Mus musculus Acsf3, Malonate--CoA ligase ACSF3, mitochondrial

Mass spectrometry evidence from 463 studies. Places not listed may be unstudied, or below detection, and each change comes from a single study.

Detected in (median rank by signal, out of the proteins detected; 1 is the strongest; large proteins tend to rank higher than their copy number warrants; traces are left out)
- mast cells; #530 of 6600 (1 study)
- kidney tubules; #600 of 6100 (2 studies, 590 to 620)
- brown adipose tissue; #650 of 3800 (12 studies, middle half 550 to 770)
- gastric epithelial cells; #760 of 4400 (1 study)
- left ventricle; #940 of 4700 (6 studies, 400 to 1200)
- right ventricle; #1000 of 4800 (4 studies, 400 to 1200)
- kidney; #1000 of 4800 (28 studies, middle half 810 to 1300)
- hepatocytes; #1200 of 6600 (3 studies, 1100 to 1600)
- cardiomyocytes; #650 of 1800 (3 studies, 620 to 890)
- diaphragm; #1200 of 6100 (1 study)
- Th17 cells; #1200 of 6000 (1 study)
- heart left ventricle; #910 of 3200 (6 studies, 480 to 1100)
- colon epithelium (Mus musculus with Citrobacter rodentium); #1300 of 6300 (1 study)
- left atrium; #1300 of 5300 (2 studies)
- adipose tissue; #1400 of 6500 (1 study)
- skeletal muscle fibers; #770 of 1800 (1 study)
- right atrium; #1300 of 5500 (2 studies, 1300 to 1400)
- spinal cord macrophages; #1700 of 8400 (1 study)
- muscle; #1100 of 3500 (1 study)
- pancreatic islets; #1700 of 7200 (4 studies, 1600 to 1800)
- thalamus; #1900 of 8800 (1 study)
- primary neurons; #1900 of 9200 (1 study)
- intestinal organoids; #1500 of 5300 (2 studies)
- heart; #1300 of 3900 (29 studies, middle half 950 to 1500)
- intestinal epithelial cells; #1800 of 7300 (1 study)
- dorsal root ganglion; #1900 of 7900 (3 studies, 1700 to 3900)
- liver; #1500 of 4800 (83 studies, middle half 1200 to 1800)
- colon epithelial cells; #1700 of 5800 (4 studies, 1300 to 2300)
- glomerulus; #1500 of 4200 (3 studies, 1100 to 2000)
- small intestine epithelium; #1600 of 4200 (2 studies, 1400 to 1800)
- Purkinje cells; #1300 of 2600 (1 study)
- stomach; #2200 of 7700 (3 studies, 2000 to 3700)
- heart infarct border zone; #1400 of 2900 (1 study)
- mini-oocytes; #2000 of 6000 (1 study)
- dentate gyrus; #1800 of 4700 (1 study)
- cultured hippocampal neurons; #1700 of 4400 (1 study)
- nucleus accumbens; #1900 of 5400 (1 study)
- mIMCD-3 cells; #1900 of 5100 (2 studies, 1700 to 2000)
- subcutaneous white adipose tissue; #2100 of 6100 (3 studies, 2000 to 2800)
- proximal colon; #2100 of 5900 (1 study)
- large intestine; #2300 of 7300 (1 study)
- forebrain; #2400 of 7600 (1 study)
- B16 cells; #2100 of 5600 (1 study)
- hypothalamus; #2200 of 6300 (5 studies, 1700 to 3700)
- reprogrammed hepatocytes; #1700 of 3800 (1 study)
- pancreas; #2400 of 7400 (2 studies, 2200 to 2600)
- prefrontal cortex; #2100 of 5600 (4 studies, 1400 to 2900)
- soleus muscle; #2000 of 4800 (5 studies, 1400 to 2200)
- distal colon; #2200 of 6000 (1 study)
- gonadal adipose tissue; #2300 of 6400 (1 study)
- muscle-tendon junction; #1700 of 3400 (1 study)
- ileum; #2300 of 6100 (1 study)
- primary hepatocytes; #2100 of 4900 (2 studies, 1600 to 2500)
- spinal cord stem cell cultures; #2100 of 4900 (1 study)
- MutuDC cells; #2400 of 6400 (1 study)
- epididymal white adipose tissue; #2400 of 6200 (3 studies, 1900 to 2600)
- gonadal white adipocytes; #2700 of 7600 (1 study)
- lymph node T cells; #2500 of 7000 (1 study)
- quadriceps muscle; #2000 of 4200 (2 studies, 1500 to 2500)
- visceral adipose tissue; #2900 of 8700 (1 study)
- osteoclasts; #1800 of 3400 (1 study)
- activated CD4+ T cells; #2100 of 4600 (2 studies, 2000 to 2200)
- MH22a cells; #2500 of 6300 (1 study)
- brain; #2400 of 5800 (30 studies, middle half 2100 to 2800)
- midbrain; #2200 of 5100 (1 study)
- subcutaneous adipose tissue; #2500 of 6200 (2 studies, 2400 to 2600)
- cerebral cortex; #2600 of 6700 (8 studies, middle half 2400 to 2800)
- podocytes; #2700 of 7400 (1 study)
- NSC-34 cells; #2500 of 6300 (1 study)
- skeletal muscle; #2000 of 3700 (6 studies, 1300 to 4100)
- gastrocnemius muscle; #2100 of 4300 (2 studies, 1900 to 2400)
- MIN6 cells; #2400 of 5600 (2 studies, 1700 to 3100)
- astrocytes; #2700 of 6800 (2 studies, 2300 to 3000)
- activated T cells; #1600 of 2300 (1 study)
- AML cells; #2500 of 5600 (1 study)
- rectus femoris muscle; #1700 of 2700 (1 study)
- immortalized bone marrow-derived macrophages; #2500 of 5700 (2 studies, 2300 to 2600)
- B cells; #2700 of 6800 (2 studies, 2100 to 3300)
- mixed forebrain culture; #1900 of 3300 (1 study)
- striatum; #2500 of 5400 (6 studies, 1500 to 3400)
- hematopoietic progenitor cells; #2700 of 6600 (1 study)
- cortical astrocytes; #2700 of 6500 (1 study)
- lung fibroblasts; #2800 of 7100 (1 study)
- jejunum; #2800 of 6700 (2 studies, 2400 to 3200)
- aorta; #2200 of 4200 (2 studies, 2100 to 2400)
- frontal cortex; #2300 of 4200 (1 study)
- N9 microglia; #2800 of 6300 (1 study)
- spleen B cells; #2700 of 5900 (2 studies, 2600 to 2700)
- cecum; #2300 of 4200 (1 study)
- retina; #3000 of 7300 (3 studies, 2100 to 5100)
- pancreatic cancer organoids; #2500 of 5100 (1 study)
- neural retina; #2800 of 6200 (2 studies, 2300 to 3400)
- corpus callosum; #2500 of 5100 (2 studies, 2200 to 2900)
- primary myoblasts; #2300 of 4100 (1 study)
- cancer-associated fibroblasts; #2700 of 5500 (1 study)
- LM3 cells; #2800 of 5800 (1 study)
- submandibular gland; #2300 of 3900 (1 study)
- hippocampus; #2600 of 5300 (22 studies, middle half 2200 to 3100)
- RAW264.7 cells; #2800 of 5700 (2 studies, 2000 to 3600)
- cerebellum; #2800 of 5700 (6 studies, 2100 to 3700)
- hippocampal graft (Homo sapiens with Mus musculus); #3200 of 7600 (1 study)
- small intestine; #2900 of 6000 (2 studies, 2600 to 3200)
- retinal progenitor cells; #2600 of 4700 (1 study)
- blood progenitor cells; #3500 of 8300 (1 study)
- B16-F10 cells; #3300 of 7400 (1 study)
- tendon; #2300 of 3600 (1 study)
- colon; #2700 of 4800 (7 studies, 1200 to 3400)
- fetal liver HSPCs; #2400 of 3800 (1 study)
- iKras PDAC cells; #2800 of 5100 (1 study)
- sublingual gland; #2500 of 3900 (1 study)
- kidney medullary cells; #2600 of 4200 (1 study)
- circle of Willis; #2500 of 4000 (1 study)
- glomeruli; #4000 of 9700 (1 study)
- fibroblasts; #3200 of 6400 (2 studies, 3100 to 3300)
- brain endothelial cells; #3100 of 5800 (2 studies, 2700 to 3500)
- activated B cells; #3600 of 7800 (2 studies, 3100 to 4100)
- hippocampal neurons; #3500 of 7300 (2 studies, 3400 to 3700)
- cortical neurons; #3300 of 6500 (4 studies, 2500 to 3300)
- sperm; #2800 of 4600 (2 studies, 2500 to 3100)
- Paneth cells; #2800 of 4600 (1 study)
- alveolar type 2 cells; #2600 of 3700 (1 study)
- microglia; #3600 of 7200 (4 studies, 1400 to 5000)
- cortical neurons (Mus musculus with West Nile virus); #2900 of 4800 (1 study)
- small cell lung cancer cells; #3200 of 5700 (1 study)
- liver-recruited macrophages; #2900 of 4600 (1 study)
- ovary; #3500 of 6900 (2 studies, 3200 to 3900)
- CD4+ T cells; #3600 of 7100 (4 studies, 2700 to 4100)
- Paneth cells (Mus musculus with Salmonella enterica); #2900 of 4600 (1 study)
- cortical cultures; #2800 of 4200 (1 study)
- pancreatic epithelial cells; #3200 of 5400 (1 study)
- intestine; #3800 of 7600 (3 studies, 1400 to 4500)
- BV-2 cells; #3700 of 7100 (2 studies, 3400 to 4000)
- cytotoxic T cells; #3500 of 6300 (4 studies, 3400 to 4600)
- bone marrow monocytes; #2800 of 4100 (1 study)
- Th2 cells; #3700 of 7200 (2 studies, 3300 to 4100)
- colon (Mus musculus with Citrobacter rodentium); #3100 of 4700 (1 study)
- embryonic cerebral cortex; #3300 of 5300 (1 study)
- T cells; #3800 of 6800 (2 studies, 3400 to 4100)
- thoracic aorta; #4100 of 7900 (1 study)
- CD8+ T cells; #3900 of 7100 (7 studies, 1800 to 5000)
- bEnd.3 cells; #3400 of 5300 (2 studies, 3200 to 3500)
- splenic red pulp macrophages; #3700 of 6400 (1 study)
- BMA3.1A7 cells; #3500 of 5500 (1 study)
- IMG microglial cells; #4100 of 7700 (2 studies, 3500 to 4800)
- γδT17 cells; #3600 of 6100 (1 study)
- cortex; #3400 of 5400 (2 studies, 2800 to 4100)
- cardiac outflow tract; #3700 of 6200 (1 study)
- spleen; #4200 of 7800 (8 studies, middle half 2600 to 5000)
- NIH-3T3 cells; #3600 of 5700 (3 studies, 2800 to 3800)
- lung; #3900 of 6600 (10 studies, middle half 2800 to 4300)
- lung adenocarcinoma cells; #3600 of 5500 (1 study)
- tenocytes; #3800 of 6200 (1 study)
- marginal zone B cells; #3400 of 4900 (1 study)
- splenic marginal zone B cells; #3400 of 4900 (1 study)
- kidney glomerulus; #4500 of 8800 (1 study)
- preosteoclasts; #3600 of 5600 (1 study)
- sciatic nerve; #4100 of 7000 (3 studies, 4100 to 4600)
- thymus; #4400 of 7900 (2 studies, 4100 to 4600)
- Ba/F3 cells; #3600 of 5300 (2 studies, 3200 to 4000)
- bone marrow-derived macrophages; #4400 of 8000 (2 studies, 3700 to 5100)
- skin fibroblasts; #3600 of 5400 (1 study)
- pelvis; #3900 of 6100 (1 study)
- posterior presomitic mesoderm; #4200 of 7400 (1 study)
- E0771 cells; #3800 of 6000 (1 study)
- somites; #4300 of 7500 (1 study)
- embryonic fibroblasts; #4200 of 6900 (11 studies, middle half 3800 to 4300)
- gastruloids; #3800 of 5500 (1 study)
- CGR8 cells; #4000 of 6000 (1 study)
- anterior presomitic mesoderm; #4500 of 7500 (1 study)
- neuroblastoma tumor; #4700 of 8200 (2 studies, 4000 to 5400)
- peritoneal macrophages; #4300 of 6800 (1 study)
- embryonic stem cells; #4400 of 7000 (6 studies, 1600 to 4700)
- muscle stem cells; #4400 of 6900 (1 study)
- bone marrow inflammatory monocytes; #4400 of 6700 (1 study)
- forearm bone; #4300 of 6400 (1 study)
- bone marrow; #4800 of 7600 (2 studies, 3800 to 5700)
- embryo head; #4900 of 7400 (1 study)
- testis; #6000 of 9600 (2 studies, 5700 to 6300)
- hepatoma cells; #5800 of 8600 (1 study)

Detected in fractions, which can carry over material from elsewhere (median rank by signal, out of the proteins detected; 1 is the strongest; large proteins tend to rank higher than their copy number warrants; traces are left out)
- brown adipose tissue, mitochondria; #210 of 1300 (4 studies, 170 to 240)
- kidney, mitochondria; #260 of 1600 (1 study)
- heart, mitochondria; #340 of 1500 (4 studies, 250 to 460)
- brown adipocytes, mitochondria; #520 of 3200 (1 study)
- kidney tubular epithelial cells, mitochondria; #360 of 1400 (1 study)
- liver, mitochondria; #460 of 2000 (3 studies, 400 to 610)
- heart left ventricle, soluble fraction; #650 of 3800 (1 study)
- kidney, nuclear extract; #950 of 7200 (1 study)
- brain, mitochondria; #660 of 3100 (1 study)
- brain microvessels, microvascular fragments; #1300 of 9100 (1 study)
- liver, nuclear extract; #1200 of 6500 (1 study)
- heart, decellularized extracellular matrix; #760 of 2600 (1 study)
- liver, cytoplasm; #1300 of 6600 (1 study)
- brain and spinal cord, myelin; #1200 of 4400 (1 study)
- brain, membranes; #1100 of 3900 (1 study)
- mesothelial cells, membranes; #1500 of 6000 (1 study)
- cerebral cortex, synaptoneurosomes; #1800 of 8600 (1 study)
- bone marrow, membranes; #1800 of 8500 (1 study)
- cerebral cortex, synaptosomes; #1600 of 6400 (2 studies, 1100 to 2100)
- hippocampus, synaptosomes; #1700 of 6400 (2 studies, 1200 to 2100)

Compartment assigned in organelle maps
- mitochondrion; cortical neurons, liver, RAW264.7 cells

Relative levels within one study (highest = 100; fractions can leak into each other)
- liver mitochondria 100, brown adipose tissue mitochondria 84, kidney mitochondria 37, heart mitochondria 25
- kidney 100, liver 70, brain 45
- kidney 100, lung 2, spleen 1, thymus 1
- BV-2 cells 100, microglia 32, cultured microglia 20
- kidney 100, liver 74, brain 52
- kidney 100, heart 97, subcutaneous white adipose tissue 56, liver 50, down to lung 16
- dorsal spinal cord 100, dorsal root ganglion 65, sciatic nerve 54, paw skin 16
- fractions of 4T1 cells: motile vesicles 100, blebbisomes 67, 2800 g pellet 18, large extracellular vesicles 10, down to small extracellular vesicles 4

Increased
- MYCi361 vs untreated, both activated [primary B cells from mouse lymph nodes]: 2.1× (n=3)
- anti-CD40 + IL-4 (40 h) vs naive [B cells purified from lymph nodes of adult C57BL/6 mice]: 1.6× (n=3)
- anti-IgM + anti-CD40 + IL-4 (40 h) vs naive [B cells purified from lymph nodes of adult C57BL/6 mice]: 1.6× (n=3)
- anti-IgM + IL-4 (40 h) vs naive [B cells purified from lymph nodes of adult C57BL/6 mice]: 2× (n=3)
- 4 weeks vs 1 week of age [brain of C57BL/6J mice]: 2× (n=9)
- 12 weeks high-fat diet vs chow diet, in wild type [brown adipose tissue of mice]: 1.8× (n=4)
- CD3/CD28 stimulation for 48 h vs not stimulated, Foxk1 knockout [CD8+ T cells from wild-type mice]: 1.5× (n=4)
- germ-free vs conventional microbiota [cecum of adult female C57BL/6J mice]: 2.4× (n=7)
- Beng50 vs untreated, wild-type cells [cultured mouse cells with wild-type ZNG1]: 1.7× (n=4)
- COX10 knockout vs wild type [gastrocnemius muscle of adult male mice]: 2.1× (n=3)
- 120 h vs 0 h [mouse embryonic stem cell-derived gastruloids]: 1.6× (n=3)
- Ssbp1 knockout vs control [ultrapure mitochondria isolated from hearts of 17-week-old mice]: 1.4× (n=5)
- Lrpprc knockout vs control [Percoll-purified mitochondria from hearts of mice]: 1.6× (n=3)
- CMTR1 conditional knockout (Emx1-Cre) vs wild type [hippocampus of 10-week-old male mice]: 1.5× (n=4)
- 4 weeks vs 1 week of age [kidney of C57BL/6J mice]: 2.5× (n=10)
- IMT vs vehicle, both on a chow diet [ultrapure mitochondria isolated from liver of adult male C57BL/6N mice on a chow diet]: 1.5× (n=3)
- 4 weeks vs 1 week of age [liver of C57BL/6J mice]: 1.5× (n=10)
- liver-specific Lonp1 knockout vs wild type [liver of mice]: 2.6× (n=3)
- 4F mini-oocytes (day 21) vs in vivo fully grown oocytes [oocyte-like cells (mini-oocytes) induced in culture from mouse embryonic stem cells vs fully grown oocytes collected from ovaries of mice]: 4.1× (n=3)
- 8F mini-oocytes (day 21) vs in vivo fully grown oocytes [oocyte-like cells (mini-oocytes) induced in culture from mouse embryonic stem cells vs fully grown oocytes collected from ovaries of mice]: 2.3× (n=3)
- 24 h 2D culture of primary hepatocytes vs whole liver [primary hepatocytes isolated from liver of adult male C57BL/6NTac mice and 2D-cultured vs liver of adult male C57BL/6NTac mice]: 2.9× (n=8)
- voluntary wheel running vs sedentary, female mice at ZT16 [quadriceps muscle of young mice]: 1.5× (n=3)
- zygotene vs leptotene spermatocytes [sorted male germ cells from mouse testis]: 2× (n=3)
- cold (5 °C) vs thermoneutral (30 °C), 3 weeks [subcutaneous white adipose tissue of male C57BL/6J mice]: 4.5× (n=5)
- 5% protein vs 20% protein diet, both high-carbohydrate, wild type [white adipose tissue of mice]: 3.5× (n=4)

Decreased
- activated vs naive [primary B cells from mouse lymph nodes]: 3× (n=3)
- LPS and IL-4 (24 h) vs naive [CD19+ B cells sorted from lymph nodes of adult C57BL/6 mice]: 1.8× (n=3)
- Compound 27 Elovl1 inhibitor (7 days) vs vehicle [membrane fraction of bone marrow cells from INR leukemic mice co-cultured with bone marrow endothelial cells]: 1.5× (n=3)
- wild-type C. rodentium-attached cells (6 dpi) vs uninfected [EpCAM+ colonic epithelial cells sorted from distal colon of C57BL/6 mice]: 1.3× (n=3)
- Usp30 knockout vs wild type, both restimulated with anti-CD3 for 4.5 h [in vitro activated cytotoxic T lymphocytes from mouse, maintained in IL-2]: 21× (n=4)
- Usp30 knockout vs wild type, both restimulated with anti-CD3 for 4.5 h plus cycloheximide [in vitro activated cytotoxic T lymphocytes from mouse, maintained in IL-2]: 57× (n=4)
- 8 weeks high-fat diet vs 8 weeks regular chow [epididymal visceral white adipose tissue of mice]: 3.2× (n=5)
- 4 weeks high-fat diet then 4 weeks chow vs 8 weeks regular chow [epididymal visceral white adipose tissue of mice]: 2.7× (n=5)
- medium from Atg7 knockout adipocytes vs medium from wild type adipocytes, both on high-fat diet [medium conditioned for 24 h by gonadal white adipose tissue adipocytes from high-fat-diet-fed mice]: 1.9× (n=4)
- Pam3CSK4 (100 ng/mL, 6 h) vs untreated [immortalized bone-marrow-derived macrophages from mice]: 11× (n=3)
- Pam3CSK4 priming then transfected Kdo2-lipid A vs untreated [immortalized bone-marrow-derived macrophages from mice]: 11× (n=3)
- high-fat diet-induced obesity vs chow-fed control [inguinal white adipose tissue of adult male C57BL/6J mice]: 1.6× (n=5)
- unilateral ureteral obstruction vs sham operation [kidney of adult mice]: 46× (n=5)
- SEKI melanoma xenograft cachexia vs tumour-free controls, females [liver of BALB/c nude mice]: 1.4× (n=2)
- hepatocyte Tsc1 knockout with RagA GTP vs wild type [livers of adult female mice after 24 h fasting]: 1.5× (n=4)
- IL-4 and IL-33 vs untreated [cultured primary mouse mast cells]: 2.5× (n=4)
- IgE, IL-4 and IL-33 vs untreated [cultured primary mouse mast cells]: 1.5× (n=4)
- low arginine vs normal arginine medium, both with GCN2iB [mouse MBEC4 brain microvascular endothelial cells]: 1.8× (n=3)
- postnatal day 5 vs day 2 [oocytes isolated from mouse ovaries]: 3.8× (n=6)
- IL-4 (48 h) vs untreated [mouse RAW264.7 macrophage cell line]: 2.7× (n=3, technical repeats)
- Pkp2 conditional knockout vs control [right ventricle of mice]: 1.5× (n=5)

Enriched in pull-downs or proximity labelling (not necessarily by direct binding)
- SSBP1 antibody vs PABPC1 antibody [antibody-guided proximity-labeling pull-downs from mouse RAW264.7 macrophage cells]: 3.4× (n=3)

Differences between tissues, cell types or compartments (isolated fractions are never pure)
- MoVes vs small EVs [extracellular vesicles from mouse 4T1 breast cancer cells]: 25× higher (n=3)
- MoVes vs large EVs [extracellular vesicles from mouse 4T1 breast cancer cells]: 9× higher (n=3)
- dorsal spinal cord vs dorsal root ganglia [Mus musculus]: 1.6× higher (n=6)
- heart vs brown adipose tissue [Mus musculus mitochondria]: 3.2× lower (n=5)
- heart vs skeletal muscle mitochondria, fed [Mus musculus mitochondria]: 2.3× higher (n=5)
- kidney vs liver [Mus musculus mitochondria]: 2.6× lower (n=5)
- kidney vs brain [Mus musculus]: 2.2× higher (n=2)
- kidney vs brain [Mus musculus]: 1.9× higher (n=2)
- kidney vs liver, ZT7 [Mus musculus nuclear extract]: 1.6× higher (n=3)
- kidney vs liver, ZT10 [Mus musculus nuclear extract]: 1.8× higher (n=3)
- left atrium vs left ventricle [heart tissue of mice]: 1.7× lower (n=3)
- liver vs heart [Mus musculus mitochondria]: 4× higher (n=5)
- liver vs brain [Mus musculus]: 1.6× higher (n=2)
- liver vs brain [Mus musculus]: 1.4× higher (n=2)
- lung vs kidney [Mus musculus]: 49× lower (n=3)
- lung vs liver, ZT7 [Mus musculus nuclear extract]: 2.9× lower (n=3)
- lung vs liver, ZT10 [Mus musculus nuclear extract]: 6.9× lower (n=3)
- right atrium vs right ventricle [heart tissue of mice]: 1.7× lower (n=3)
- epithelial cell-enriched fraction vs whole jejunum tissue [Mus musculus]: 1.6× higher (n=9)
- tendon vs central muscle [soleus muscle of mice, dissected into parts]: 2× lower (n=4)